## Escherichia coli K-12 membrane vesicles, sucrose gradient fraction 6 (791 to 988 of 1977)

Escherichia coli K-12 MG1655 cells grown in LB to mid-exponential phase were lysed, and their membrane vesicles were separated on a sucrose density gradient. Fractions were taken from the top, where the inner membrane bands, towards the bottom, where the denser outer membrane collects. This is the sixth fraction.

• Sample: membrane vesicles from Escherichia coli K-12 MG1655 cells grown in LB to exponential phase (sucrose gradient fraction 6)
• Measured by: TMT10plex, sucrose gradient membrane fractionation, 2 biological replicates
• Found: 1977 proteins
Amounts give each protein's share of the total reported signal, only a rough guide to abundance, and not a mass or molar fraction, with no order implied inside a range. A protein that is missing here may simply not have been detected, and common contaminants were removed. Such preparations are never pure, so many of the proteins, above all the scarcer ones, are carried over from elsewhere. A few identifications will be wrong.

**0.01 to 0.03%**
• aaeA (p-hydroxybenzoic acid efflux pump subunit AaeA) | annotated in: cell inner membrane
• add (Adenosine deaminase)
• aldA (Lactaldehyde dehydrogenase)
• alx (Putative membrane-bound redox modulator Alx) | annotated in: cell inner membrane
• ampE (Protein AmpE) | annotated in: cell inner membrane
• ansB (L-asparaginase 2) | annotated in: periplasm
• ansP (L-asparagine permease) | annotated in: cell inner membrane
• avtA (Valine--pyruvate aminotransferase) | annotated in: cytoplasm
• bamE (Outer membrane protein assembly factor BamE) | annotated in: cell outer membrane
• basS (Sensor protein BasS) | annotated in: cell inner membrane
• bcsE (Cyclic di-GMP binding protein BcsE)
• bepA (Beta-barrel assembly-enhancing protease) | annotated in: periplasm
• bglX (Periplasmic beta-glucosidase) | annotated in: periplasm
• cbpA (Curved DNA-binding protein) | annotated in: cytoplasm and nucleoid
• ccmF (Cytochrome c-type biogenesis protein CcmF) | annotated in: cell inner membrane
• cfa (Cyclopropane-fatty-acyl-phospholipid synthase) | annotated in: cytoplasm
• clcA (H(+)/Cl(-) exchange transporter ClcA) | annotated in: cell inner membrane
• cmk (Cytidylate kinase) | annotated in: cytoplasm
• cmoA (Carboxy-S-adenosyl-L-methionine synthase)
• coaA (Pantothenate kinase) | annotated in: cytoplasm
• coaBC (Coenzyme A biosynthesis bifunctional protein CoaBC)
• cobS (Adenosylcobinamide-GDP ribazoletransferase) | annotated in: cell inner membrane
• cpoB (Cell division coordinator CpoB) | annotated in: periplasm
• cpxR (Transcriptional regulatory protein CpxR) | annotated in: cytoplasm
• creC (Sensor protein CreC) | annotated in: cell inner membrane
• cysB (HTH-type transcriptional regulator CysB) | annotated in: cytoplasm
• cysG (Siroheme synthase)
• cysS (Cysteine--tRNA ligase) | annotated in: cytoplasm
• dapD (2,3,4,5-tetrahydropyridine-2,6-dicarboxylate N-succinyltransferase) | annotated in: cytoplasm
• deoB (Phosphopentomutase) | annotated in: cytoplasm
• deoD (Purine nucleoside phosphorylase DeoD-type)
• dgcN (Diguanylate cyclase DgcN) | annotated in: cell inner membrane
• dhaM (PEP-dependent dihydroxyacetone kinase, phosphoryl donor subunit DhaM)
• dinF (DNA damage-inducible protein F) | annotated in: cell inner membrane
• dlsT (Probable serine transporter) | annotated in: cell inner membrane
• dmsB (Anaerobic dimethyl sulfoxide reductase chain B)
• dnaG (DNA primase)
• dppA (Dipeptide-binding protein) | annotated in: periplasm
• dppB (Dipeptide transport system permease protein DppB) | annotated in: cell inner membrane
• dppC (Dipeptide transport system permease protein DppC) | annotated in: cell inner membrane
• dtpB (Dipeptide and tripeptide permease B) | annotated in: cell inner membrane
• efp (Elongation factor P) | annotated in: cytoplasm
• epd (D-erythrose-4-phosphate dehydrogenase) | annotated in: cytoplasm
• exbD (Biopolymer transport protein ExbD) | annotated in: cell inner membrane
• fadB (Fatty acid oxidation complex subunit alpha)
• fadR (Fatty acid metabolism regulator protein) | annotated in: cytoplasm
• fecB (Fe(3+) dicitrate-binding periplasmic protein FecB) | annotated in: periplasm
• fecE (Fe(3+) dicitrate transport ATP-binding protein FecE) | annotated in: cell inner membrane
• fhuC (Iron(3+)-hydroxamate import ATP-binding protein FhuC) | annotated in: cell inner membrane
• fieF (Cation-efflux pump FieF) | annotated in: cell inner membrane
• fliC (Flagellin) | annotated in: secreted and bacterial flagellum
• flk (Flagellar regulator flk) | annotated in: cell inner membrane
• folC (Dihydrofolate synthase/folylpolyglutamate synthase)
• gatA (PTS system galactitol-specific EIIA component) | annotated in: cytoplasm
• glgA (Glycogen synthase)
• glgB (1,4-alpha-glucan branching enzyme GlgB)
• glgP (Glycogen phosphorylase)
• glnA (Glutamine synthetase) | annotated in: cytoplasm
• glnG (DNA-binding transcriptional regulator NtrC) | annotated in: cytoplasm
• glnS (Glutamine--tRNA ligase) | annotated in: cytoplasm
• glpB (Anaerobic glycerol-3-phosphate dehydrogenase subunit B) | annotated in: cell inner membrane
• glpQ (Glycerophosphodiester phosphodiesterase, periplasmic) | annotated in: periplasm
• gntP (High-affinity gluconate transporter) | annotated in: cell inner membrane
• gntU (Low-affinity gluconate transporter) | annotated in: cell inner membrane
• gpmB (Probable phosphoglycerate mutase GpmB)
• guaB (Inosine-5'-monophosphate dehydrogenase)
• guaC (GMP reductase)
• hemH (Ferrochelatase) | annotated in: cytoplasm
• hemN (Oxygen-independent coproporphyrinogen III oxidase) | annotated in: cytoplasm
• hexR (HTH-type transcriptional regulator HexR)
• hisG (ATP phosphoribosyltransferase) | annotated in: cytoplasm
• hldD (ADP-L-glycero-D-manno-heptose-6-epimerase)
• hns (DNA-binding protein H-NS) | annotated in: cytoplasm and nucleoid
• hsdS (Type I restriction enzyme EcoKI specificity subunit)
• hybB (Probable Ni/Fe-hydrogenase 2 b-type cytochrome subunit) | annotated in: cell inner membrane
• ibpA (Small heat shock protein IbpA) | annotated in: cytoplasm
• ilvA (L-threonine dehydratase biosynthetic IlvA)
• insH1 (Transposase InsH for insertion sequence element IS5A)
• kefB (Glutathione-regulated potassium-efflux system protein KefB) | annotated in: cell inner membrane
• lgt (Phosphatidylglycerol--prolipoprotein diacylglyceryl transferase) | annotated in: cell inner membrane
• lpxB (Lipid-A-disaccharide synthase)
• lrp (Leucine-responsive regulatory protein)
• lysO (Lysine exporter LysO) | annotated in: cell inner membrane
• lysP (Lysine-specific permease LysP) | annotated in: cell inner membrane
• maeA (NAD-dependent malic enzyme)
• malM (Maltose operon periplasmic protein) | annotated in: periplasm
• map (Methionine aminopeptidase)
• mdtC (Multidrug resistance protein MdtC) | annotated in: cell inner membrane
• metH (Methionine synthase)
• moaA (GTP 3',8-cyclase)
• mtgA (Biosynthetic peptidoglycan transglycosylase) | annotated in: cell inner membrane
• murI (Glutamate racemase)
• murP (PTS system N-acetylmuramic acid-specific EIIBC component) | annotated in: cell inner membrane
• mutL (DNA mismatch repair protein MutL)
• nadC (Nicotinate-nucleotide pyrophosphorylase [carboxylating])
• nagD (Ribonucleotide monophosphatase NagD)
• narK (Nitrate/nitrite antiporter NarK) | annotated in: cell inner membrane
• nikB (Nickel transport system permease protein NikB) | annotated in: cell inner membrane
• nlpC (Probable endopeptidase NlpC) | annotated in: cell membrane
• nuoM (NADH-quinone oxidoreductase subunit M) | annotated in: cell inner membrane
• nuoN (NADH-quinone oxidoreductase subunit N) | annotated in: cell inner membrane
• panC (Pantothenate synthetase) | annotated in: cytoplasm
• panF (Sodium/pantothenate symporter) | annotated in: cell inner membrane
• pdeB (Probable cyclic di-GMP phosphodiesterase PdeB) | annotated in: cell inner membrane
• pdeC (Probable cyclic di-GMP phosphodiesterase PdeC) | annotated in: cell inner membrane
• pepB (Peptidase B) | annotated in: cytoplasm
• pgpC (Phosphatidylglycerophosphatase C) | annotated in: cell inner membrane
• pheS (Phenylalanine--tRNA ligase alpha subunit) | annotated in: cytoplasm
• pliG (Inhibitor of g-type lysozyme) | annotated in: periplasm
• plsX (Phosphate acyltransferase) | annotated in: cytoplasm
• poxB (Pyruvate dehydrogenase [ubiquinone]) | annotated in: cell inner membrane
• preA (NAD-dependent dihydropyrimidine dehydrogenase subunit PreA)
• prfB (Peptide chain release factor RF2) | annotated in: cytoplasm
• prs (Ribose-phosphate pyrophosphokinase) | annotated in: cytoplasm
• pstS (Phosphate-binding protein PstS) | annotated in: periplasm
• pykA (Pyruvate kinase II)
• pykF (Pyruvate kinase I)
• pyrF (Orotidine 5'-phosphate decarboxylase)
• queA (S-adenosylmethionine:tRNA ribosyltransferase-isomerase) | annotated in: cytoplasm
• radA (DNA repair protein RadA)
• ratB (UPF0125 protein RatB)
• rbsC (Ribose import permease protein RbsC) | annotated in: cell inner membrane
• rfbB (dTDP-glucose 4,6-dehydratase 1)
• rnc (Ribonuclease 3) | annotated in: cytoplasm
• rob (Right origin-binding protein)
• rpmF (Large ribosomal subunit protein bL32)
• rpmG (Large ribosomal subunit protein bL33)
• rpmJ (Large ribosomal subunit protein bL36A)
• rpoN (RNA polymerase sigma-54 factor)
• rpsP (Small ribosomal subunit protein bS16)
• rsxG (Ion-translocating oxidoreductase complex subunit G) | annotated in: cell inner membrane
• sapC (Putrescine export system permease protein SapC) | annotated in: cell inner membrane
• sbcC (Nuclease SbcCD subunit C)
• sbmA (Peptide antibiotic transporter SbmA) | annotated in: cell inner membrane
• serB (Phosphoserine phosphatase)
• smpB (SsrA-binding protein) | annotated in: cytoplasm
• spoT (Bifunctional (p)ppGpp synthase/hydrolase SpoT) | annotated in: cytoplasm
• srlD (Sorbitol-6-phosphate 2-dehydrogenase)
• sucC (Succinate--CoA ligase [ADP-forming] subunit beta)
• tcdA (tRNA threonylcarbamoyladenosine dehydratase) | annotated in: membrane
• tdcA (HTH-type transcriptional regulator TdcA)
• tdcD (Propionate kinase)
• tdcG (L-serine dehydratase TdcG)
• thiQ (Thiamine import ATP-binding protein ThiQ) | annotated in: cell inner membrane
• tmk (Thymidylate kinase)
• tnaB (Low affinity tryptophan permease) | annotated in: cell inner membrane
• treC (Trehalose-6-phosphate hydrolase) | annotated in: cytoplasm
• trpS (Tryptophan--tRNA ligase) | annotated in: cytoplasm
• udk (Uridine kinase) | annotated in: cytoplasm
• ugpC (sn-glycerol-3-phosphate import ATP-binding protein UgpC) | annotated in: cell inner membrane
• uppP (Undecaprenyl-diphosphatase) | annotated in: cell inner membrane
• uraA (Uracil permease) | annotated in: cell inner membrane
• uspG (Universal stress protein UP12)
• uvrD (DNA helicase II)
• uvrY (Response regulator UvrY) | annotated in: cytoplasm
• waaF (Lipopolysaccharide heptosyltransferase 2)
• xseA (Exodeoxyribonuclease 7 large subunit) | annotated in: cytoplasm
• yaeH (UPF0325 protein YaeH)
• yafT (Uncharacterized lipoprotein YafT) | annotated in: cell membrane
• ybaK (Cys-tRNA(Pro)/Cys-tRNA(Cys) deacylase YbaK) | annotated in: cytoplasm
• ybbP (Uncharacterized ABC transporter permease YbbP) | annotated in: cell membrane
• ybcH (Uncharacterized protein YbcH)
• ybhK (Putative gluconeogenesis factor) | annotated in: cytoplasm
• ybiO (Moderate conductance mechanosensitive channel YbiO) | annotated in: cell inner membrane
• ycaM (Inner membrane transporter YcaM) | annotated in: cell inner membrane
• yccF (Inner membrane protein YccF) | annotated in: cell inner membrane
• yceB (Uncharacterized lipoprotein YceB) | annotated in: cell membrane
• yciC (UPF0259 membrane protein YciC) | annotated in: cell inner membrane
• yciK (Uncharacterized oxidoreductase YciK)
• ycjX (Ras-like GTPase YcjX)
• ydjY (Uncharacterized protein YdjY)
• yebO (Uncharacterized protein YebO) | annotated in: cell membrane
• yedS (Putative outer membrane protein YedS) | annotated in: cell outer membrane
• yegR (Uncharacterized protein YegR)
• yeiH (UPF0324 inner membrane protein YeiH) | annotated in: cell inner membrane
• yeiR (Zinc chaperone YeiR)
• yejB (Inner membrane ABC transporter permease protein YejB) | annotated in: cell inner membrane
• yfaY (NMN amidohydrolase-like protein YfaY)
• yfaZ (Outer membrane protein YfaZ) | annotated in: cell outer membrane
• yfbV (UPF0208 membrane protein YfbV) | annotated in: cell inner membrane
• yfcC (Putative basic amino acid antiporter YfcC) | annotated in: cell inner membrane
• yfeX (Dye-decolorizing peroxidase YfeX) | annotated in: cytoplasm
• yfhG (Uncharacterized protein YfhG)
• yfiB (Putative lipoprotein YfiB) | annotated in: cell membrane
• ygaM (Uncharacterized protein YgaM) | annotated in: cell inner membrane
• ygaP (Thiosulfate sulfurtransferase YgaP) | annotated in: cell inner membrane
• ygiF (Inorganic triphosphatase)
• ygjR (Uncharacterized oxidoreductase YgjR)
• yhgE (Uncharacterized protein YhgE) | annotated in: cell membrane
• yigA (Uncharacterized protein YigA)
• yjcH (Inner membrane protein YjcH) | annotated in: cell inner membrane
• yjeI (Uncharacterized protein YjeI)
• ylaC (Inner membrane protein YlaC) | annotated in: cell inner membrane
• ynaI (Low conductance mechanosensitive channel YnaI) | annotated in: cell inner membrane
• ynfC (UPF0257 lipoprotein YnfC) | annotated in: cell membrane
• ynhG (Probable L,D-transpeptidase YnhG) | annotated in: periplasm
• yobH (Uncharacterized protein YobH)
• zapD (Cell division protein ZapD) | annotated in: cytoplasm